== Proteins captured with the lncRNA PCAT19 from human umbilical vein endothelial cells ==

PCAT19 is a long non-coding RNA that is enriched in endothelial cells and accumulates when they become confluent and quiescent. It is thought to slow entry into proliferation. To find proteins bound to it, human umbilical vein endothelial cells were UV-crosslinked and lysed, and PCAT19 was captured with a biotin-tagged antisense oligonucleotide on streptavidin beads. Co-purifying proteins were compared with those from a scrambled control oligonucleotide.

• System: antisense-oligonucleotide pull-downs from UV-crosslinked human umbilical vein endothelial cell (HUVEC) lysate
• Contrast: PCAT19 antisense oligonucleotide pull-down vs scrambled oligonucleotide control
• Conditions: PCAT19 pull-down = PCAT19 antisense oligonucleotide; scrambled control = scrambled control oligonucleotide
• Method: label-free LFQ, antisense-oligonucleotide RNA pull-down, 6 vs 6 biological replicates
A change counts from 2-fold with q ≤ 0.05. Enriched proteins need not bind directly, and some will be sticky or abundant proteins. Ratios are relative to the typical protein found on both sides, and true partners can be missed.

Of 1631 proteins compared, 8 were enriched.

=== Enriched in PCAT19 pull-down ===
• PNKP (Bifunctional polynucleotide phosphatase/kinase) [77x, 6/6 agree, q=3e-05]
• UHRF1 (E3 ubiquitin-protein ligase UHRF1) [9.5x, 6/6 agree, q=0.04]
• UHRF2 (E3 ubiquitin-protein ligase UHRF2) [7.8x, 6/6 agree, q=4e-05]
• XRCC1 (DNA repair protein XRCC1) [5.5x, 6/6 agree, q=4e-05]
• RPA3 (Replication protein A 14 kDa subunit) [3.9x, 6/6 agree, q=0.002]
• RPA2 (Replication protein A 32 kDa subunit) [3.8x, 6/6 agree, q=0.007]
• RPA1 (Replication protein A 70 kDa DNA-binding subunit) [3.4x, 6/6 agree, q=0.01]
• LIG3 (DNA ligase 3) [2.3x, 6/6 agree, q=9e-05]

The enriched proteins form a coherent DNA replication and repair set. All three subunits of replication protein A (RPA1, RPA2, RPA3) are enriched to a similar degree, along with the single-strand break repair complex of PNKP, XRCC1 and DNA ligase 3, and the related E3 ligases UHRF1 and UHRF2. Because the bait is a crosslinked RNA, some of these proteins may be captured indirectly through a shared complex and not by binding PCAT19 itself.